oppB (Oligopeptide transport system permease protein OppB), Bacillus subtilis

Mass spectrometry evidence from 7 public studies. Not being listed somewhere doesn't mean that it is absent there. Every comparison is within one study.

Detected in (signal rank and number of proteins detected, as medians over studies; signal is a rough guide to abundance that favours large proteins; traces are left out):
cultured cells	#780 of 1600 (3 studies, 760 to 900)
spores	#940 of 1500 (2 studies, 870 to 1000)
pellicle biofilm	#1400 of 2500 (1 study)

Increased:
Bacillus subtilis 168 cells grown in LB | transition phase vs late exponential phase, wild type | 2.4× (n=4)